Homo sapiens 26S proteasome non-ATPase regulatory subunit 9 (PSMD9) (entries 1 to 225 of 903)

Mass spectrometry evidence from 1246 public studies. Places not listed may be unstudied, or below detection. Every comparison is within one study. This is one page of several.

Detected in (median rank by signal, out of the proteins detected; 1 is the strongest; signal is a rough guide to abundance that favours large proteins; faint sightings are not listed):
• LPS141 cells: rank 200 of 6600 (1 study)
• reticulocytes: rank 170 of 1200 (1 study)
• H441 cells: rank 610 of 7700 (2 studies, 540 to 670)
• red blood cells: rank 170 of 550 (7 studies, 130 to 280)
• MCF7 and T47D cells: rank 640 of 7400 (1 study)
• NCI-H660 cells: rank 740 of 9500 (1 study)
• blood: rank 370 of 2000 (2 studies, 300 to 430)
• motor cortex: rank 460 of 3000 (1 study)
• lymphoma cell lines: rank 830 of 9100 (1 study)
• lymph node perfusate: rank 340 of 1500 (1 study)
• IMR-90 cells: rank 780 of 7500 (1 study)
• double-positive cells: rank 700 of 5800 (1 study)
• QBI-293 cells: rank 780 of 7000 (1 study)
• U-87 MG cells: rank 820 of 7400 (3 studies, 720 to 880)
• MFM223 and MDA-MB-231 cells: rank 790 of 6900 (1 study)
• neurons: rank 720 of 5800 (1 study)
• blood serum: rank 360 of 1300 (1 study)
• T24 cells: rank 760 of 5700 (3 studies, 140 to 1200)
• ovarian clear cell carcinoma cells: rank 780 of 6100 (1 study)
• kidney tubules: rank 710 of 5000 (1 study)
• VL-17A cells: rank 800 of 6100 (1 study)
• bone marrow reticulocytes: rank 430 of 1700 (1 study)
• SQ20B cells: rank 600 of 3200 (1 study)
• hESC-derived organoids: rank 890 of 7200 (1 study)
• EBC-1 cells: rank 750 of 5000 (2 studies, 560 to 930)
• exocrine pancreas: rank 820 of 5800 (2 studies, 540 to 1100)
• HMEC-1 cells: rank 630 of 3300 (1 study)
• cholangiocytes: rank 940 of 7500 (1 study)
• luminal progenitor cells: rank 840 of 5800 (1 study)
• chorionic villus: rank 290 of 680 (1 study)
• prostate cancer cells: rank 930 of 7100 (3 studies, 290 to 980)
• articular chondrocytes: rank 940 of 7200 (1 study)
• MD55A3 cells: rank 980 of 7700 (1 study)
• NT2 cells: rank 870 of 6100 (2 studies, 570 to 1200)
• BEAS-2B cells: rank 810 of 5100 (2 studies, 610 to 1000)
• Flp-In 293 cells: rank 1000 of 7700 (1 study)
• skull bone marrow: rank 760 of 4300 (1 study)
• leukemic stem/progenitor cells: rank 1000 of 7800 (1 study)
• NLF cells: rank 700 of 3600 (1 study)
• intestine: rank 550 of 2200 (1 study)
• low-grade serous ovarian carcinoma cell lines: rank 870 of 5500 (1 study)
• trophectoderm-like cells: rank 1100 of 8600 (1 study)
• ABC-1 cells: rank 680 of 3300 (1 study)
• vertebra: rank 900 of 5700 (1 study)
• astrocytes: rank 760 of 4000 (3 studies, 610 to 3400)
• Hs68 cells: rank 410 of 1200 (1 study)
• Ewing sarcoma cells: rank 1000 of 7300 (1 study)
• HEK293A cells: rank 810 of 4400 (1 study)
• KM12SM cells: rank 1000 of 6700 (1 study)
• microglia: rank 1000 of 7200 (1 study)
• MOLM-13 cells: rank 950 of 5800 (3 studies, 380 to 1800)
• telencephalic organoids: rank 960 of 5900 (1 study)
• melanoma tumor: rank 650 of 2700 (1 study)
• metastatic tumor: rank 570 of 2100 (1 study)
• OV81.2 cells: rank 1100 of 7200 (1 study)
• BeWo b30 cells: rank 800 of 4000 (1 study)
• hTERT RPE-1 cells: rank 1100 of 7100 (3 studies, 730 to 1200)
• neural progenitor cells: rank 1000 of 6500 (4 studies, 930 to 1400)
• carotid atherosclerotic plaque: rank 860 of 4400 (1 study)
• colorectal cancer organoids: rank 1000 of 6200 (3 studies, 300 to 1900)
• hematopoietic stem cells: rank 760 of 3500 (1 study)
• subcutaneous adipose tissue: rank 720 of 3100 (4 studies, 520 to 1100)
• brain organoids (Homo sapiens with Oropouche virus): rank 940 of 5200 (1 study)
• HEK293 Flp-In cells: rank 1200 of 8400 (1 study)
• JeKo-1 cells: rank 970 of 5500 (1 study)
• SCC61 cells: rank 760 of 3300 (1 study)
• OVCAR-3 cells: rank 1100 of 7300 (3 studies, 570 to 2900)
• mobilized peripheral blood CD34+ cells: rank 1200 of 8300 (1 study)
• pelvis: rank 990 of 5400 (1 study)
• DU145 cells: rank 1100 of 6200 (2 studies, 910 to 1200)
• endothelial colony forming cells: rank 1200 of 8300 (1 study)
• synovial membrane: rank 1100 of 7000 (1 study)
• KMS-34 cells: rank 920 of 4700 (1 study)
• iPSC-derived endothelial cells: rank 1100 of 6700 (1 study)
• melanoma: rank 1200 of 7300 (3 studies, 1100 to 2600)
• NBL-S cells: rank 850 of 3900 (1 study)
• neutrophils: rank 740 of 2900 (5 studies, 340 to 1600)
• liver spheroids: rank 1100 of 5900 (1 study)
• cartilage chondrocytes: rank 760 of 3100 (1 study)
• LX-2 cells: rank 1200 of 7300 (2 studies, 1000 to 1300)
• choroid plexus organoids: rank 1100 of 6300 (1 study)
• aortic smooth muscle cells: rank 1000 of 5300 (1 study)
• OPM-2 cells: rank 1300 of 8100 (1 study)
• ACHN cells: rank 830 of 3400 (1 study)
• colon submucosa/wall: rank 780 of 3000 (1 study)
• Kasumi-1 cells: rank 960 of 4500 (3 studies, 770 to 1400)
• synovial fibroblasts: rank 920 of 4100 (2 studies, 580 to 1300)
• MDA-MB-231-LM2 cells: rank 1100 of 5600 (1 study)
• iPSC-derived midbrain dopaminergic neurons: rank 1200 of 6800 (2 studies, 1100 to 1300)
• thrombus: rank 610 of 1800 (2 studies, 600 to 620)
• naive pluripotent stem cells: rank 960 of 4300 (1 study)
• KM12C cells: rank 1200 of 6800 (1 study)
• dermal fibroblasts: rank 1100 of 5700 (9 studies, middle half 1000 to 1400)
• H1299 cells: rank 1200 of 7300 (3 studies, 840 to 1600)
• blood neutrophils: rank 910 of 3800 (9 studies, middle half 710 to 1200)
• uterine fluid: rank 720 of 2400 (1 study)
• HCC1937 cells: rank 940 of 4100 (1 study)
• differentiated neurons: rank 840 of 3200 (1 study)
• HUVEC: rank 1200 of 6300 (6 studies, 820 to 1800)
• RD cells: rank 1300 of 7700 (2 studies, 1100 to 1500)
• HK-2 cells (Homo sapiens with Severe acute respiratory syndrome coronavirus 2): rank 980 of 4300 (1 study)
• bone marrow stromal stem cells: rank 910 of 3700 (1 study)
• T2 cells: rank 1000 of 4700 (1 study)
• mammary epithelial and breast cancer cell lines: rank 980 of 4300 (1 study)
• mesenchymal stem cells: rank 1200 of 6300 (3 studies, 1000 to 1600)
• MUTZ-3 cells: rank 970 of 4200 (1 study)
• HK-2 cells: rank 1000 of 4600 (2 studies, 470 to 1600)
• aortic valve: rank 940 of 3800 (1 study)
• anterior lens capsule: rank 1100 of 5500 (1 study)
• limbal epithelial stem cells: rank 980 of 4100 (1 study)
• A549-ACE2 cells (Homo sapiens with Severe acute respiratory syndrome-related coronavirus): rank 1200 of 5700 (1 study)
• Panc-1 cells: rank 1200 of 5900 (7 studies, 910 to 1900)
• PC-3 cells: rank 1200 of 6400 (9 studies, middle half 940 to 1700)
• SNU-C5 cells (Homo sapiens with Escherichia coli): rank 1500 of 9100 (1 study)
• colon cancer cells: rank 1200 of 6100 (1 study)
• neuroepithelial stem cells: rank 880 of 3200 (1 study)
• SNU-C5 cells: rank 1400 of 8000 (1 study)
• bronchial epithelial cells (Homo sapiens with Severe acute respiratory syndrome-related coronavirus): rank 1100 of 5400 (1 study)
• mature monocyte-derived dendritic cells (Homo sapiens with human herpesvirus 2): rank 960 of 3800 (1 study)
• AC16 cells (Homo sapiens with Severe acute respiratory syndrome coronavirus 2): rank 1000 of 4400 (1 study)
• 1BR3-hTERT cells: rank 1300 of 7400 (1 study)
• NCM460 cells: rank 580 of 1300 (1 study)
• CaOV3 cells: rank 1100 of 5000 (1 study)
• pancreatic islets: rank 1100 of 4700 (3 studies, 610 to 2200)
• A2780 cells: rank 1200 of 6100 (4 studies, 870 to 1500)
• chronic lymphocytic leukemia cells: rank 980 of 3800 (3 studies, 900 to 1900)
• MCF7 cells: rank 1100 of 4600 (31 studies, middle half 970 to 1200)
• MelJuSo cells: rank 1300 of 6700 (1 study)
• ReN-derived astrocytes: rank 770 of 2300 (1 study)
• A549 cells: rank 1300 of 6200 (29 studies, middle half 940 to 1600)
• Caki-2 cells: rank 730 of 2100 (2 studies, 600 to 860)
• OVCAR-8 cells: rank 1200 of 6000 (3 studies, 1000 to 3600)
• OCI cells: rank 860 of 2900 (1 study)
• infected red blood cells (Plasmodium falciparum with Homo sapiens): rank 710 of 1900 (1 study)
• lung microvascular endothelial cells: rank 1100 of 4600 (1 study)
• SGBS preadipocytes: rank 830 of 2600 (1 study)
• gingival fibroblasts (Homo sapiens with Human alphaherpesvirus 1): rank 1200 of 5200 (1 study)
• bronchial epithelial cells (Homo sapiens with Severe acute respiratory syndrome coronavirus 2): rank 1200 of 5400 (1 study)
• CD4+ T cells: rank 1200 of 5200 (4 studies, 440 to 3900)
• mesangial cells: rank 1400 of 6800 (1 study)
• SK-MEL-2 cells: rank 1300 of 6600 (1 study)
• left atrium: rank 1200 of 5300 (1 study)
• imBMEP-A cells: rank 980 of 3500 (1 study)
• monocyte-derived mature dendritic cells (Homo sapiens with Human alphaherpesvirus 2): rank 1000 of 3900 (1 study)
• skin organoid epidermis: rank 1400 of 7100 (1 study)
• BLM cells: rank 1500 of 7700 (1 study)
• Jurkat cells: rank 1200 of 5600 (19 studies, middle half 930 to 1500)
• head and neck squamous cell carcinoma tumor: rank 1600 of 9200 (1 study)
• HGEK-16 gingival keratinocytes (Homo sapiens with Aggregatibacter aphrophilus with Aggregatibacter actinomycetemcomitans): rank 950 of 3300 (1 study)
• HFFF-TERT fibroblasts (Homo sapiens with human cytomegalovirus): rank 1400 of 7300 (1 study)
• OCI-Ly1 cells: rank 1500 of 7900 (1 study)
• epithelial cells: rank 890 of 2900 (1 study)
• JSQ-3 cells: rank 950 of 3300 (1 study)
• tumor interstitial fluid: rank 790 of 2200 (1 study)
• CD34+ hematopoietic stem/progenitor cells: rank 1400 of 7000 (1 study)
• iPSC-derived midbrain progenitor cells: rank 1400 of 6700 (1 study)
• SD-1 cells: rank 1300 of 5700 (1 study)
• jejunal enterocytes: rank 1300 of 6200 (1 study)
• AGS cells: rank 1200 of 5300 (3 studies)
• AC16 cells: rank 1400 of 6500 (2 studies, 1100 to 1600)
• gingival crevicular fluid (Homo sapiens with microbial community): rank 840 of 2500 (1 study)
• SK-N-SH cells (Homo sapiens with Severe acute respiratory syndrome coronavirus 2): rank 1200 of 4600 (1 study)
• U1 cells (Homo sapiens with Human immunodeficiency virus 1): rank 1400 of 6400 (1 study)
• MDA-MB-415 cells: rank 1100 of 4000 (1 study)
• drain fluid: rank 650 of 1500 (1 study)
• HFF-1 cells (Homo sapiens with Monkeypox virus): rank 940 of 3000 (1 study)
• LM3 cells: rank 1200 of 5300 (1 study)
• brain microvascular endothelial cells: rank 1200 of 4900 (5 studies, 910 to 1300)
• TEX cells: rank 1400 of 6800 (1 study)
• CD8+ CAR-T cells: rank 1400 of 6400 (1 study)
• OKF6/TERT1 cells: rank 1100 of 4100 (1 study)
• right atrium: rank 1200 of 5200 (2 studies, 1100 to 1400)
• SK-N-BE(2)-C cells: rank 1200 of 4700 (1 study)
• NB4 cells: rank 1200 of 4900 (2 studies, 1000 to 1400)
• SK-MEL-147 cells: rank 1500 of 8000 (1 study)
• epidermis: rank 850 of 2400 (2 studies, 640 to 1100)
• induced regulatory T cells: rank 1000 of 3500 (1 study)
• MDA-MB-231 cells: rank 1100 of 4300 (38 studies, middle half 930 to 1400)
• skeletal muscle fibers: rank 860 of 2400 (3 studies, 800 to 2000)
• HGEK-16 gingival keratinocytes (Homo sapiens with Aggregatibacter aphrophilus): rank 1000 of 3300 (1 study)
• 22Rv1 cells: rank 1200 of 5100 (9 studies, middle half 930 to 1900)
• blastocyst: rank 1300 of 5800 (1 study)
• HFF-1 cells: rank 1200 of 4700 (4 studies, 980 to 2400)
• HaCaT cells: rank 1200 of 4900 (6 studies, 690 to 1600)
• 2-cell embryo: rank 1400 of 6100 (1 study)
• activated CD4+ T cells: rank 1000 of 3400 (1 study)
• monocyte-derived mature dendritic cells: rank 1100 of 3900 (1 study)
• SaOS-2 cells: rank 1500 of 7000 (1 study)
• DLD-1 cells: rank 1100 of 4200 (8 studies, middle half 1000 to 1200)
• LNCaP cells: rank 1400 of 6100 (6 studies, 550 to 3000)
• LS180 cells: rank 1800 of 11000 (1 study)
• SCC13 cells: rank 1200 of 4400 (1 study)
• NCH82 cells: rank 900 of 2600 (1 study)
• MV4-11 cells: rank 1400 of 6300 (6 studies, 670 to 3300)
• BT-474 cells: rank 1400 of 5800 (4 studies, 680 to 1700)
• A431/CCKBR cells: rank 1100 of 3500 (1 study)
• myoblasts (Homo sapiens with Zika virus): rank 1000 of 3300 (1 study)
• A549 cells (Homo sapiens with Influenza B virus): rank 1300 of 5300 (1 study)
• neural stem cells: rank 1600 of 8400 (2 studies, 1100 to 2200)
• ML-2 cells: rank 1400 of 5800 (1 study)
• intestinal organoid monolayers (Homo sapiens with microbial community): rank 1400 of 6300 (1 study)
• C-28/I2 cells: rank 1100 of 3800 (1 study)
• pluripotent stem cell-derived neurons: rank 1100 of 4100 (1 study)
• SW480 cells: rank 1500 of 6700 (8 studies, middle half 1400 to 1700)
• MEL202 R625G-DEG cells: rank 1600 of 7900 (1 study)
• SK-MEL-28 cells: rank 1900 of 11000 (1 study)
• OECM-1 cells: rank 1500 of 6700 (1 study)
• EA.hy926 cells: rank 1600 of 7900 (2 studies, 1500 to 1700)
• myoblasts: rank 930 of 2700 (2 studies)
• meibomian gland carcinoma cells: rank 1100 of 3800 (1 study)
• SIG-M5 cells: rank 1400 of 5800 (1 study)
• HCT-15 cells: rank 1400 of 5900 (2 studies, 550 to 2200)
• cultured adipocytes: rank 1400 of 6000 (1 study)
• bone marrow plasma cells: rank 1300 of 4900 (2 studies, 810 to 1700)
• SiHa cells (Homo sapiens with Human papillomavirus type 16): rank 1100 of 3900 (1 study)
• Panc 10.05 cells: rank 1300 of 5500 (1 study)
• SW48 cells: rank 1100 of 3400 (1 study)
• iPSC-derived dopaminergic neurons: rank 1700 of 8800 (1 study)
• RCC4 cells: rank 1400 of 6300 (1 study)
• Ramos cells: rank 1200 of 4500 (5 studies, 320 to 1300)
• HEK293T cells (Homo sapiens with Severe acute respiratory syndrome coronavirus 2): rank 1300 of 5200 (1 study)
• SK-OV-3 cells: rank 1100 of 3900 (5 studies, 380 to 1800)
• AMO-1 cells: rank 1200 of 3900 (2 studies, 920 to 1400)
• pancreatic cancer cell lines: rank 1100 of 3500 (1 study)
• bronchoalveolar lavage fluid: rank 800 of 1900 (2 studies, 610 to 990)